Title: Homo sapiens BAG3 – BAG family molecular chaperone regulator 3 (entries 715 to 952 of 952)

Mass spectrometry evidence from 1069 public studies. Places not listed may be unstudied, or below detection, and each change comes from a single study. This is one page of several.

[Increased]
BSO vs untreated, in PSTK knockout cells [human HT-1080 cells]: 2.1× (n=5)
ionizing radiation-induced senescence vs proliferating cells [human hTERT RPE-1 retinal pigment epithelial cells]: 1.6× (n=4)
replicative senescent vs proliferative [NP-40-soluble fraction of human IMR90 lung fibroblasts]: 1.5× (n=4)
DMAG-17 (3 days) vs untreated [proliferative early-passage human IMR90 lung fibroblasts]: 2.2× (n=3)
induced hepatocytes vs iPSCs, both control [induced hepatocytes differentiated from human iPSCs in culture vs human induced pluripotent stem cells]: 2.9× (n=5)
day 8 vs day 0 of neuronal differentiation [H9 human embryonic stem cells differentiating into induced neurons by NGN2 induction]: 1.5× (n=2)
day 10 vs day 0 of neuronal differentiation [H9 human embryonic stem cells differentiating into induced neurons by NGN2 induction]: 1.5× (n=2)
day 12 vs day 0 of neuronal differentiation [H9 human embryonic stem cells differentiating into induced neurons by NGN2 induction]: 1.6× (n=2)
pro-fibrotic conditions (no bFGF, higher seeding density) vs control (bFGF) [decellularized extracellular matrix deposited by iPSC-derived cardiac fibroblasts]: 2.1× (n=3)
day 60 vs day 5 of maturation, wild type [human iPSC-derived cardiomyocytes]: 5.2× (n=3)
day 60 vs day 5 of maturation, cTnC D65A mutant [human iPSC-derived cardiomyocytes]: 7.4× (n=3)
iPSC-derived endothelial cells (day 21) vs undifferentiated iPSCs [human iPSC-derived endothelial cells vs human induced pluripotent stem cells]: 7.1× (n=3)
day 17 of differentiation vs day 0 [human induced pluripotent stem cells differentiated into keratinocytes in culture]: 6× (n=5)
day 1 vs day 0 of doxycycline-induced NGN3 differentiation [human NGN3-inducible iPSC-derived neurons (NGN3m line) differentiated in culture]: 2× (n=3)
day 4 of differentiation vs day 0 iPSCs [human Ff-I01 iPSCs differentiated into hepatocyte-like cells in 2D culture]: 3.2× (n=2)
day 21 of differentiation vs day 0 iPSCs [human Ff-I01 iPSCs differentiated into hepatocyte-like cells in 2D culture]: 2.3× (n=3)
CTL019 CAR-T cells (3 days) vs no CAR-T cells, non-targeting control [human JeKo-1 mantle cell lymphoma cells with CRISPR activation]: 2.7× (n=3)
C646 (20 µM) vs DMSO [human Jurkat T cells]: 13× (n=3)
chronic BRAF-inhibitor resistant vs parental, both DMSO-treated [human K029A melanoma cells]: 1.5× (n=3)
MYLIP knockdown vs non-targeting control [lysosomes isolated by Lyso-IP from human K562 CRISPRi cells (total lysosomal extract)]: 1.7× (n=3)
ATP6V1E1 knockdown vs non-targeting control [lysosomes isolated by Lyso-IP from human K562 CRISPRi cells (total lysosomal extract)]: 3.1× (n=3)
chromophobe renal cell carcinoma tumour vs adjacent healthy kidney tissue [adjacent non-tumour kidney tissue from patients with chromophobe renal cell carcinoma]: 2× (n=10)
differentiation day 4 (96 h) vs proliferating myoblasts (day -1) [immortalized human KM155C25 skeletal muscle satellite cells]: 1.6× (n=3)
hepatocellular carcinoma tumor vs adjacent non-tumor tissue [liver tissue from patients with hepatocellular carcinoma]: 3.6× (n=124)
MDA-MB-231 triple-negative breast cancer cells vs non-tumorigenic MCF-10A cells [human MDA-MB-231 breast cancer cells vs human MCF-10A breast epithelial cells]: 2.3× (n=9)
CPYPP (10 µM, 24 h) vs untreated [human MDA-MB-435 cells]: quantified only in CPYPP (n=2)
CAF-induced MDSC vs immature dendritic cells [monocyte-derived myeloid cells from healthy human blood donors]: quantified only in CAF-induced MDSC (n=3)
ONECUT2 induction with doxycycline vs uninduced [human NCI-H510 small cell lung cancer cells with doxycycline-inducible ONECUT2]: 1.6× (n=4)
day 120 vs day 40 in hSYN1::dTomato+ neurons [hSYN1::dTomato-positive cells FACS-sorted from telencephalic organoids grown from human H9 dual reporter stem cells]: 1.5× (n=3)
3 nM carfilzomib (16 h) vs DMSO [human OPM2 multiple myeloma cells]: 2.5× (n=3)
day 8 vs day 0 of neuronal induction, 2D culture [human ReNcell neural stem cells differentiated into neurons]: 1.8× (n=2)
day 18 vs day 0 of neuronal induction, 2D culture [human ReNcell neural stem cells differentiated into neurons]: 2.1× (n=2)
12 h after enzymatic dissociation vs undissociated monolayer [human induced pluripotent stem cell-derived retinal pigment epithelium monolayers]: 1.3× (n=3)
48 h after enzymatic dissociation vs undissociated monolayer [human induced pluripotent stem cell-derived retinal pigment epithelium monolayers]: 1.4× (n=3)
enlarged cells vs contact-inhibited cells, both in palbociclib for 6 days [human RPE1 cells arrested in G1 with palbociclib]: 1.4× (n=3)
CTCF degradation by IAA (12 h) vs untreated [human SEM B-cell acute lymphoblastic leukemia cells carrying an auxin-inducible degron on CTCF]: 1.5× (n=3)
CTCF degradation by IAA (24 h) vs untreated [human SEM B-cell acute lymphoblastic leukemia cells carrying an auxin-inducible degron on CTCF]: 2.3× (n=3)
CTCF degradation by IAA (48 h) vs untreated [human SEM B-cell acute lymphoblastic leukemia cells carrying an auxin-inducible degron on CTCF]: 2.3× (n=3)
FT671 vs DMSO, undifferentiated [human SH-SY5Y neuroblastoma cells]: 1.7× (n=3)
differentiation for 10 days vs undifferentiated, wild type [human SH-SY5Y neuroblastoma cells]: 1.5× (n=3)
lapatinib plus human serum vs lapatinib alone [human SK-BR-3 breast cancer cells]: 1.5× (n=2)
10-fold excess cysteine vs complete medium (24 h) [human SKBR3 cells]: 2× (n=3)
VZV infection (48 h) vs uninfected [human SK-N-BE2 neuroblastoma cells]: 1.6× (n=12)
500 nM decitabine vs untreated [human SKOV3-IP1 ovarian cancer cells]: 1.6× (n=3)
early-onset Alzheimer's disease vs age-matched cognitively unimpaired younger controls [post-mortem middle temporal lobe grey matter from human donors]: 1.7× (n=11)
late-onset Alzheimer's disease vs age-matched cognitively unimpaired older controls [post-mortem middle temporal lobe grey matter from human donors]: 1.8× (n=31)
PMA-differentiated M0 macrophages vs undifferentiated THP-1 monocytes [PMA-differentiated human THP-1 macrophages vs human THP-1 cells]: 1.8× (n=3)
DON plus prostratin vs untreated [human U1 promonocytic cells latently infected with HIV-1]: 1.4× (n=3)
olaparib vs DMSO, both ARH3 knockout with 90 min H2O2 [chromatin fraction of human U2OS ARH3 knockout cells]: 1.6× (n=4)
EL133 vs DMSO [human U2OS cells]: 1.6× (n=4)
prostratin vs untreated [human U937 promonocytic cells]: 1.6× (n=3)
MS chronic inactive lesion vs control white matter [laser-microdissected formalin-fixed post-mortem human brain tissue]: 5.4× (n=3)

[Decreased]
22Rv1 prostate cancer cells vs benign RWPE-1 cells, both in MEM [human 22Rv1 prostate cancer cells vs human RWPE-1 benign prostate epithelial cells]: 6.9× (n=3)
vemurafenib (24 h) vs untreated [human A375 melanoma cells]: 1.5× (n=3)
adipogenic differentiation (14 days) vs undifferentiated [human bone marrow-derived mesenchymal stromal cells expanded in culture]: 2.3× (n=5)
prototypic OROV BeAn infection vs mock [brain organoids derived from human induced pluripotent stem cells]: 2× (n=3)
primary colorectal cancer tumour vs normal colon tissue [formalin-fixed paraffin-embedded tissue from colorectal cancer patients]: 3.1× (n=16)
cortical organoids (IDMA medium) vs undifferentiated iPSCs [10-week cortical organoids differentiated from human induced pluripotent stem cells vs human induced pluripotent stem cells (UCLiOO017-A-1 line)]: 11× (n=3)
cortical organoids (BrainPhys medium) vs undifferentiated iPSCs [10-week cortical organoids differentiated from human induced pluripotent stem cells vs human induced pluripotent stem cells (UCLiOO017-A-1 line)]: 23× (n=3)
14 days of differentiation (PBS) vs undifferentiated [human neural stem cells differentiated in culture for 14 days vs human neural stem cells in culture]: 2.7× (n=3)
60 days of differentiation vs undifferentiated stem cells [human neocortex-derived neuroepithelial stem cell cultures]: 8.9× (n=3)
120 days of differentiation vs undifferentiated stem cells [human neocortex-derived neuroepithelial stem cell cultures]: 2.8× (n=2)
polychromatophilic stage vs late basophilic stage [FACS-sorted erythroid cells from in vitro differentiation of human CD34+ hematopoietic stem and progenitor cells]: 1.8× (n=4)
Barrett's esophagus vs normal esophagus [esophageal biopsies from humans]: 2.8× (n=5)
invasive carcinoma vs FOXJ1-negative epithelium [laser-microdissected epithelial cells from human fallopian tube lesions and high-grade serous carcinoma]: 1.7× (n=6)
V8 protease (24 h) vs vehicle control [culture medium of human HaCaT keratinocytes]: 11× (n=5)
day 11 vs day 7 of culture [human hematopoietic stem cells cultured ex vivo]: quantified only in Day 7 (n=4)
HNF4A DNA-binding domain deletion vs wild type, at day 9 [hepatic progenitor cells (day 9 of differentiation) derived from human embryonic stem cells]: 2.2× (n=4)
serum-free substitute vs fetal bovine serum at seeding, 3 weeks culture [3D spheroids of primary human hepatocytes]: 1.6× (n=4)
narciclasine (24 h) vs DMSO [human HMC3 microglial cells]: 2.2× (n=3)
Torin2 (24 h) vs DMSO [human HMC3 microglial cells]: 2.3× (n=3)
Ngn2-induced neurons (18 days) vs hiPSCs [human hiPSC-derived Ngn2-induced neurons vs human hiPSCs]: 2.2× (n=2)
ATG12 knockout vs wild type [day-12 induced neurons derived from human H9 embryonic stem cells]: 1.3× (n=3)
day 14 of neuronal induction vs undifferentiated iPSCs [human iPSC-derived cells carrying doxycycline-inducible NGN2, cultured feeder-free]: 2× (n=3)
iPSC 201B7 vs parental dermal fibroblasts [human induced pluripotent stem cells 201B7 vs human dermal fibroblasts HDF1388 in culture]: 6.5× (n=3)
aneurysm tissue without thrombus vs control aorta [infrarenal abdominal aorta tissue from human adults]: 12× (n=5)
day 14 of neuronal differentiation vs undifferentiated iPSCs [human KOLF2.1J iPSCs differentiated into neurons in culture]: 6.9× (n=5)
LNCaP prostate cancer cells vs benign RWPE-1 cells, both in MEM [human LNCaP prostate cancer cells vs human RWPE-1 benign prostate epithelial cells]: 6.3× (n=3)
day 15 of differentiation vs day 0, wild type [human LUHMES cells differentiated towards neurons in culture]: 2× (n=3)
large cell neuroendocrine carcinoma vs adenocarcinoma [early-stage non-small cell lung cancer tumours]: 1.5× (n=10)
co-culture with neural progenitor cells vs spheroids alone [human MCF-7 breast cancer cells FACS-sorted from 3D spheroids]: 1.4× (n=4)
STARD7 shRNA knockdown vs control shRNA [human MCF7 breast cancer cells]: 2.1× (n=3)
long-term estrogen-deprived (LTED) vs parental, both serum-starved and unstimulated [human MCF7 breast cancer cells]: 2.8× (n=3)
tamoxifen-resistant (TAMR) vs parental, both serum-starved and unstimulated [human MCF7 breast cancer cells]: 3.8× (n=3)
long-term estrogen-deprived (LTED) cells in their own estrogen-free medium vs parental cells in normal medium [human MCF7 breast cancer cells]: 1.9× (n=3)
tamoxifen-resistant (TAMR) cells with 4-hydroxytamoxifen vs parental cells in normal medium [human MCF7 breast cancer cells]: 4.2× (n=3)
long-term estrogen deprivation vs parental regular medium [human MCF7 breast cancer cells]: 4.8× (n=3)
ALKAL2 with lorlatinib vs ALKAL2 alone, 24 h [human NB1 neuroblastoma cells]: 1.5× (n=2)
IFN-γ (48 h) vs no IFN-γ, both with PTP4A1 siRNA [human NCI-H1944 lung adenocarcinoma cells]: 1.4× (n=3)
radioresistant OE33R vs parental radiosensitive OE33P [human OE33 oesophageal adenocarcinoma cells]: 1.9× (n=4)
5 uM brequinar (7 days) vs DMSO [human PaTu-8902 pancreatic cancer cells]: 1.4× (n=3)
PC3 prostate cancer cells vs benign RWPE-1 cells, both in MEM [human PC3 prostate cancer cells vs human RWPE-1 benign prostate epithelial cells]: 2.8× (n=3)
compound T (48 h) vs DMSO [human PC3 cells]: 1.9× (n=3)
STAU1 knockdown vs control [human RD embryonal rhabdomyosarcoma cells]: 2.1× (n=3)
KSFM vs MEM culture medium in RWPE-1 cells [human RWPE-1 benign prostate epithelial cells]: 1.7× (n=3)
periodontitis vs periodontally healthy [whole saliva of adults aged 55-64 years]: 4.2× (n=15)
10 µM TCBPA vs DMSO (8 days) [in vitro differentiated human SGBS adipocytes]: 1.6× (n=4)
2 days after wounding vs 1 day after wounding [full-thickness skin biopsies from leg wounds of healthy older adults]: 1.3× (n=14)
7 days after wounding vs 1 day after wounding [full-thickness skin biopsies from leg wounds of healthy older adults]: 1.5× (n=14)
synovial sarcoma vs undifferentiated pleomorphic sarcoma [formalin-fixed paraffin-embedded soft tissue sarcoma tumours from patients]: 1.6× (n=8)
FB23-2 (8 µM, 24 h) vs DMSO [patient-derived SU-DIPGXIII diffuse midline glioma cells]: 1.5× (n=3)
Semliki Forest virus infection vs mock [human THP-1 cells]: 1.9× (n=4)

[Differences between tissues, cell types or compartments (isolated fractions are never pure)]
primary adipocytes vs stromal vascular fraction [Homo sapiens]: 3.5× higher (n=7)
blood outgrowth endothelial cells vs umbilical vein endothelial cells, both untreated [Homo sapiens]: 1.6× higher (n=3)
cancer-associated fibroblasts vs cancer cell lines [Homo sapiens]: 1.9× higher (n=3)
nucleus vs cytosol, resting cells [Homo sapiens CD4+ T cells]: 3.6× lower (n=3)
membrane/organelle fraction vs cytosol, resting cells [Homo sapiens CD4+ T cells]: 2.2× lower (n=3)
isolated cerebral vessels vs bulk cortical tissue [cortical brain tissue of healthy adult humans]: 2.9× higher (n=4)
nucleus vs cytoplasm in mock-infected cells [Homo sapiens cultured cells]: 12× lower (n=4)
fibroblasts vs iPSCs [Homo sapiens]: 2.5× higher (n=3)
foreskin fibroblasts vs H9 embryonic stem cells [Homo sapiens]: 2.8× higher (n=3)
foreskin fibroblasts vs HS980 embryonic stem cells [Homo sapiens]: 2.5× higher (n=3)
nuclear vs cytoplasmic fraction, mock-infected [Homo sapiens foreskin fibroblasts]: 3.8× lower (n=3)
HCT116 vs HCT15 cells, both with BSA vehicle [Homo sapiens]: 1.6× higher (n=6)
hepatic stellate cells vs hepatocytes [Homo sapiens]: 20× higher (n=3)
HepG2 cells vs PH5CH hepatocytes [Homo sapiens]: 4.7× lower (n=3)
HT-29 cells vs iPSCs [Homo sapiens]: 1.3× higher (n=3)
HUVECs vs iPSCs [Homo sapiens]: 13× higher (n=3)
liver sinusoidal endothelial cells vs hepatocytes [Homo sapiens]: 8.6× higher (n=3)
MoVes vs small EVs [extracellular vesicles from human MDA-MB-231 breast cancer cells]: 2.8× lower (n=3)
stroma vs tumor epithelium [Homo sapiens]: 3.6× higher (n=15)
RKO cells vs iPSCs [Homo sapiens]: 2.9× higher (n=3)
extracellular vesicles vs whole cell lysate [Homo sapiens trophectoderm stem cells]: 2.2× lower (n=6)
whole adipose tissue vs stromal vascular fraction [Homo sapiens]: 3.5× higher (n=7)

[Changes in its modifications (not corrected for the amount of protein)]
K149 acetylation (O95817): MS-275 (3 µM, 24 h) vs untreated [human HAP1 cells]: 1.4× higher (n=3)
S173 phosphorylation (O95817): tamoxifen-resistant (TAMR) vs parental, both serum-starved and unstimulated [human MCF7 breast cancer cells]: 9.4× lower (n=3)
S173 phosphorylation (O95817): MRTX1257 (24 h) vs DMSO [human MIA PaCa-2 pancreatic cancer cells]: 1.5× higher (n=4)
S173 phosphorylation (O95817): z-VAD-FMK added to carfilzomib vs carfilzomib alone [human MM.1S multiple myeloma cells]: 2.3× higher (n=3)
S173 phosphorylation (O95817): cisplatin for 24 h vs untreated, V5 control cells [human OVCAR5 ovarian cancer cells]: 3.3× higher (n=4)
S173 phosphorylation (O95817): cisplatin for 24 h vs untreated, V5-CT45 cells [human OVCAR5 ovarian cancer cells]: 2.5× higher (n=4)
S173 phosphorylation (O95817): DYRK1A(WT)-SFB overexpression vs parental [human RPE-1 retinal pigment epithelial cells]: 1.5× higher (n=4)
S173 phosphorylation (O95817): kinase-dead DYRK1A(K188R)-SFB vs wild-type DYRK1A-SFB overexpression [human RPE-1 retinal pigment epithelial cells]: 1.7× lower (n=4)
S173 phosphorylation (O95817): 2 µM rosiglitazone vs solvent control [differentiated human SGBS adipocytes at day 12]: 1.6× higher (n=4)
S194 phosphorylation (O95817): okadaic acid vs untreated [human retinal pigment epithelial cells]: 3× higher (n=3)
S194 phosphorylation (O95817): kinase-dead DYRK1A(K188R)-SFB vs wild-type DYRK1A-SFB overexpression [human RPE-1 retinal pigment epithelial cells]: 1.3× higher (n=4)
S194 phosphorylation (O95817): 2 µM rosiglitazone vs solvent control [differentiated human SGBS adipocytes at day 12]: 3.4× higher (n=4)
S194 phosphorylation (O95817): differentiated adipocytes (solvent) vs preadipocytes [differentiated human SGBS adipocytes at day 12 vs human SGBS preadipocytes]: 4.3× lower (n=4)
S195 phosphorylation (O95817): Salmonella infection for 2 h vs 30 min [human HCT116 cells]: 1.9× lower (n=3)
S195 phosphorylation (O95817): MRTX1257 (24 h) vs DMSO [human MIA PaCa-2 pancreatic cancer cells]: 1.5× lower (n=4)
S195 phosphorylation (O95817): 10% serum (10 min) vs untreated [human ML-1 cells]: 1.5× higher (n=4)
S195 phosphorylation (O95817): okadaic acid vs untreated [human retinal pigment epithelial cells]: 3.6× higher (n=3)
S195 phosphorylation (O95817): LB-100 (4 µM, 12 h) vs untreated [human SW-480 colorectal adenocarcinoma cells]: 3.1× higher (n=4)
S198 phosphorylation (O95817): okadaic acid vs untreated [human retinal pigment epithelial cells]: 2.2× higher (n=3)
S207 phosphorylation (O95817): okadaic acid vs untreated [human retinal pigment epithelial cells]: 1.5× higher (n=3)
S264 phosphorylation (O95817): 18 nM carfilzomib (24 h) vs DMSO [human MM.1S multiple myeloma cells]: 11× higher (n=3)
S268 phosphorylation (O95817): USP7 inhibitor (2 h) vs untreated [human retinal pigment epithelial cells]: 2.3× higher (n=3)
S268 phosphorylation (O95817): USP7 inhibitor (4 h) vs untreated [human retinal pigment epithelial cells]: 2.7× higher (n=2)
S268 phosphorylation (O95817): okadaic acid vs untreated [human retinal pigment epithelial cells]: 1.7× higher (n=3)
S269 phosphorylation (O95817): USP7 inhibitor (4 h) vs untreated [human retinal pigment epithelial cells]: 1.5× higher (n=2)
S269 phosphorylation (O95817): okadaic acid vs untreated [human retinal pigment epithelial cells]: 1.8× higher (n=3)
S269 phosphorylation (O95817): DYRK1B-SFB overexpression (doxycycline, 36 h) vs DYRK1B control line [human RPE1 epithelial cells]: 1.4× higher (n=2)
S269 phosphorylation (O95817): DYRK1A(WT)-SFB overexpression vs parental [human RPE-1 retinal pigment epithelial cells]: 1.7× lower (n=4)
S269 phosphorylation (O95817): kinase-dead DYRK1A(K188R)-SFB vs wild-type DYRK1A-SFB overexpression [human RPE-1 retinal pigment epithelial cells]: 2× higher (n=4)
S274 phosphorylation (O95817): USP7 inhibitor (4 h) vs untreated [human retinal pigment epithelial cells]: 1.3× higher (n=2)
S274 phosphorylation (O95817): okadaic acid vs untreated [human retinal pigment epithelial cells]: 2× higher (n=3)
S275 phosphorylation (O95817): 10% serum (10 min) vs untreated [human cardiac myocytes (HCM) in culture]: 1.8× lower (n=4)
S275 phosphorylation (O95817): monkeypox virus infection (24 h) vs mock [human foreskin fibroblast HFF-1 cells]: 1.6× lower (n=5)
S275 phosphorylation (O95817): USP7 inhibitor (2 h) vs untreated [human retinal pigment epithelial cells]: 1.6× higher (n=3)
S275 phosphorylation (O95817): USP7 inhibitor (4 h) vs untreated [human retinal pigment epithelial cells]: 1.7× higher (n=2)
S275 phosphorylation (O95817): okadaic acid vs untreated [human retinal pigment epithelial cells]: 2.1× higher (n=3)
S275 phosphorylation (O95817): 8 days vs 0 min of differentiation [human pluripotent stem cells differentiating into cerebral organoids]: 1.4× higher (n=4)
S279 phosphorylation (O95817): 10% serum (10 min) vs untreated [human DLD-1 cells]: 7× lower (n=4)
S279 phosphorylation (O95817): USP7 inhibitor (2 h) vs untreated [human retinal pigment epithelial cells]: 1.5× higher (n=3)
S279 phosphorylation (O95817): USP7 inhibitor (4 h) vs untreated [human retinal pigment epithelial cells]: 1.6× higher (n=2)
S279 phosphorylation (O95817): okadaic acid vs untreated [human retinal pigment epithelial cells]: 2× higher (n=3)
S279 phosphorylation (O95817): DYRK1A(WT)-SFB overexpression vs parental [human RPE-1 retinal pigment epithelial cells]: 1.4× higher (n=4)
S279 phosphorylation (O95817): kinase-dead DYRK1A(K188R)-SFB vs wild-type DYRK1A-SFB overexpression [human RPE-1 retinal pigment epithelial cells]: 1.9× lower (n=4)
S283 phosphorylation (O95817): okadaic acid vs untreated [human retinal pigment epithelial cells]: 1.4× higher (n=3)
S289 phosphorylation (O95817): hypoxia and glucose deprivation vs normoxia and glucose-replete [human 5637 bladder cancer cells]: 1.7× lower (n=3)
S289 phosphorylation (O95817): 10% serum (10 min) vs untreated [human cardiac myocytes (HCM) in culture]: 3.4× lower (n=4)
S289 phosphorylation (O95817): VEGFA (5 min) vs untreated [human coronary artery endothelial cells in culture]: 2× lower (n=4)
S289 phosphorylation (O95817): VEGFA (15 min) vs untreated [human coronary artery endothelial cells in culture]: 2.6× lower (n=4)
S289 phosphorylation (O95817): 10% serum (10 min) vs untreated [human DLD-1 cells]: 1.5× lower (n=4)
S289 phosphorylation (O95817): 10% serum (10 min) vs untreated [human HaCaT cells]: 4.3× lower (n=4)
S289 phosphorylation (O95817): advanced heart failure vs non-failing control [left ventricle myocardium of adult humans]: 1.9× higher (n=8)
S289 phosphorylation (O95817): glucagon vs vehicle [human hepatocellular carcinoma cells, phosphopeptide-enriched]: 2.3× lower (n=4)
S289 phosphorylation (O95817): tamoxifen-resistant (TAMR) vs parental, both serum-starved and unstimulated [human MCF7 breast cancer cells]: 11× lower (n=3)
S289 phosphorylation (O95817): 10% serum (10 min) vs untreated [human ML-1 cells]: 1.9× lower (n=4)
S289 phosphorylation (O95817): 18 nM carfilzomib (24 h) vs DMSO [human MM.1S multiple myeloma cells]: 14× higher (n=3)
S289 phosphorylation (O95817): cisplatin for 24 h vs untreated, V5 control cells [human OVCAR5 ovarian cancer cells]: 2.7× higher (n=4)
S289 phosphorylation (O95817): cisplatin for 24 h vs untreated, V5-CT45 cells [human OVCAR5 ovarian cancer cells]: 15× higher (n=4)
S289 phosphorylation (O95817): okadaic acid vs untreated [human retinal pigment epithelial cells]: 1.3× higher (n=3)
S289 phosphorylation (O95817): 8 days vs 0 min of differentiation [human pluripotent stem cells differentiating into cerebral organoids]: 1.4× higher (n=4)
S289 phosphorylation (O95817): LB-100 (4 µM, 12 h) vs untreated [human SW-480 colorectal adenocarcinoma cells]: 2.1× higher (n=4)
S291 phosphorylation (O95817): hypoxia and glucose deprivation vs normoxia and glucose-replete [human 5637 bladder cancer cells]: 2.8× lower (n=3)
S291 phosphorylation (O95817): Salmonella infection (30 min) vs uninfected [human HCT116 cells]: 2× lower (n=3)
S291 phosphorylation (O95817): monkeypox virus infection (12 h) vs mock [human foreskin fibroblast HFF-1 cells]: 3.6× lower (n=5)
S291 phosphorylation (O95817): cisplatin for 24 h vs untreated, V5 control cells [human OVCAR5 ovarian cancer cells]: 2.8× higher (n=4)
S291 phosphorylation (O95817): cisplatin for 24 h vs untreated, V5-CT45 cells [human OVCAR5 ovarian cancer cells]: 2.9× higher (n=4)
S291 phosphorylation (O95817): okadaic acid vs untreated [human retinal pigment epithelial cells]: 1.5× higher (n=3)
S291 phosphorylation (O95817): kinase-dead DYRK1A(K188R)-SFB vs wild-type DYRK1A-SFB overexpression [human RPE-1 retinal pigment epithelial cells]: 1.5× higher (n=4)
S291 phosphorylation (O95817): LB-100 (4 µM, 12 h) vs untreated [human SW-480 colorectal adenocarcinoma cells]: 2.1× higher (n=4)
S377 phosphorylation (O95817): 10% serum (10 min) vs untreated [human cardiac myocytes (HCM) in culture]: 2× lower (n=4)
S377 phosphorylation (O95817): 10% serum (10 min) vs untreated [human HaCaT cells]: 1.9× higher (n=4)
S377 phosphorylation (O95817): advanced heart failure vs non-failing control [left ventricle myocardium of adult humans]: 1.7× higher (n=8)
S377 phosphorylation (O95817): monkeypox virus infection (12 h) vs mock [human foreskin fibroblast HFF-1 cells]: 2× higher (n=5)
S377 phosphorylation (O95817): monkeypox virus infection (24 h) vs mock [human foreskin fibroblast HFF-1 cells]: 2.8× higher (n=5)
S377 phosphorylation (O95817): activation for 15 min vs unstimulated [human Jurkat T cells]: 2.2× higher (n=3)
S377 phosphorylation (O95817): activation for 6 h vs unstimulated [human Jurkat T cells]: 2.5× higher (n=3)
S377 phosphorylation (O95817): activation for 18 h vs unstimulated [human Jurkat T cells]: 2.2× higher (n=3)
S377 phosphorylation (O95817): z-VAD-FMK added to carfilzomib vs carfilzomib alone [human MM.1S multiple myeloma cells]: 3.3× higher (n=3)
S377 phosphorylation (O95817): SCF (8 min) vs untreated [human skin-derived mast cells cultured from skin]: 3.1× higher (n=3)
S377 phosphorylation (O95817): SCF (30 min) vs untreated [human skin-derived mast cells cultured from skin]: 2.8× higher (n=3)
S377 phosphorylation (O95817): SCF (8 min) vs untreated [human skin-derived mast cells cultured from foreskin tissue]: 3.1× higher (n=3)
S377 phosphorylation (O95817): SCF (30 min) vs untreated [human skin-derived mast cells cultured from foreskin tissue]: 2.8× higher (n=3)
S381 phosphorylation (O95817): USP7 inhibitor (2 h) vs untreated [human retinal pigment epithelial cells]: 1.5× lower (n=3)
S381 phosphorylation (O95817): USP7 inhibitor (4 h) vs untreated [human retinal pigment epithelial cells]: 1.5× lower (n=2)
S381 phosphorylation (O95817): okadaic acid vs untreated [human retinal pigment epithelial cells]: 1.5× lower (n=3)
S381 phosphorylation (O95817): differentiated adipocytes (solvent) vs preadipocytes [differentiated human SGBS adipocytes at day 12 vs human SGBS preadipocytes]: 1.8× lower (n=4)
S385 phosphorylation (O95817): differentiated adipocytes (solvent) vs preadipocytes [differentiated human SGBS adipocytes at day 12 vs human SGBS preadipocytes]: 1.8× lower (n=4)
S386 phosphorylation (O95817): 10% serum (10 min) vs untreated [human BT-474 cells]: 63× lower (n=4)
S386 phosphorylation (O95817): 10% serum (10 min) vs untreated [human cardiac myocytes (HCM) in culture]: 1.6× lower (n=4)
S386 phosphorylation (O95817): monkeypox virus infection (12 h) vs mock [human foreskin fibroblast HFF-1 cells]: 2× higher (n=5)
S386 phosphorylation (O95817): monkeypox virus infection (24 h) vs mock [human foreskin fibroblast HFF-1 cells]: 2.8× higher (n=5)
S386 phosphorylation (O95817): 10% serum (10 min) vs untreated [human ML-1 cells]: 1.5× lower (n=4)
S386 phosphorylation (O95817): z-VAD-FMK added to carfilzomib vs carfilzomib alone [human MM.1S multiple myeloma cells]: 3.1× higher (n=3)
S386 phosphorylation (O95817): differentiated adipocytes (solvent) vs preadipocytes [differentiated human SGBS adipocytes at day 12 vs human SGBS preadipocytes]: 1.7× lower (n=4)
S386 phosphorylation (O95817): trametinib (1 µM, 2 h) vs DMSO [human WM239a melanoma cells stably expressing BRAF V600E]: 2.4× higher (n=4)
T285 phosphorylation (O95817): 10% serum (10 min) vs untreated [human cardiac myocytes (HCM) in culture]: 3.4× lower (n=4)
T285 phosphorylation (O95817): VEGFA (5 min) vs untreated [human coronary artery endothelial cells in culture]: 2× lower (n=4)
T285 phosphorylation (O95817): VEGFA (15 min) vs untreated [human coronary artery endothelial cells in culture]: 2.6× lower (n=4)
T285 phosphorylation (O95817): 10% serum (10 min) vs untreated [human DLD-1 cells]: 1.5× lower (n=4)
T285 phosphorylation (O95817): 10% serum (10 min) vs untreated [human HaCaT cells]: 4.5× lower (n=4)
T285 phosphorylation (O95817): glucagon vs vehicle [human hepatocellular carcinoma cells, phosphopeptide-enriched]: 2.4× lower (n=4)
T285 phosphorylation (O95817): 10% serum (10 min) vs untreated [human ML-1 cells]: 1.9× lower (n=4)
T285 phosphorylation (O95817): cisplatin for 24 h vs untreated, V5 control cells [human OVCAR5 ovarian cancer cells]: 2.9× higher (n=4)
T285 phosphorylation (O95817): cisplatin for 24 h vs untreated, V5-CT45 cells [human OVCAR5 ovarian cancer cells]: 6.1× higher (n=4)
T285 phosphorylation (O95817): okadaic acid vs untreated [human retinal pigment epithelial cells]: 1.4× higher (n=3)
T285 phosphorylation (O95817): DYRK1B-SFB overexpression (doxycycline, 36 h) vs DYRK1B control line [human RPE1 epithelial cells]: 2× higher (n=2)
T285 phosphorylation (O95817): LB-100 (4 µM, 12 h) vs untreated [human SW-480 colorectal adenocarcinoma cells]: 1.9× higher (n=4)
T285 and/or S289 phosphorylation (O95817): insulin (10 nM, 15 min) vs unstimulated [human SH-SY5Y neuroblastoma cells, serum-starved for 4 h]: 2× lower (n=5)
T285 and/or S289 phosphorylation (O95817): IGF-1 (10 nM, 15 min) vs unstimulated [human SH-SY5Y neuroblastoma cells, serum-starved for 4 h]: 2.1× lower (n=6)
T285 and/or S289 phosphorylation (O95817): 1Ins analog (10 nM, 15 min) vs unstimulated [human SH-SY5Y neuroblastoma cells, serum-starved for 4 h]: 2.1× lower (n=6)
T406 phosphorylation (O95817): vvDD-IL2 vaccinia virus infection vs mock [human PANC-1 pancreatic carcinoma cells]: 1.4× lower (n=4)
T406 phosphorylation (O95817): DYRK1A(WT)-SFB overexpression vs parental [human RPE-1 retinal pigment epithelial cells]: 1.8× lower (n=4)
T406 phosphorylation (O95817): kinase-dead DYRK1A(K188R)-SFB vs wild-type DYRK1A-SFB overexpression [human RPE-1 retinal pigment epithelial cells]: 2.5× higher (n=4)
T406 phosphorylation (O95817): LB-100 (4 µM, 12 h) vs untreated [human SW-480 colorectal adenocarcinoma cells]: 1.8× higher (n=4)
T406 phosphorylation (O95817): MRTX1257 (72 h) vs DMSO [human SW837 colorectal cancer cells]: 1.6× lower (n=4)